# Protein ROOT HAIR DEFECTIVE 3 homolog (LOC100780006) in Glycine max [I1KUU5]

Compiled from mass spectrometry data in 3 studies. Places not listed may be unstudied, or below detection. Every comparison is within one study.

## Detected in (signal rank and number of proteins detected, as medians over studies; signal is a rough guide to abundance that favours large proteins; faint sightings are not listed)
root: no. 1600 of 5500 (1 study)
radicle: no. 1600 of 3100 (1 study)
leaf: no. 3900 of 7200 (1 study)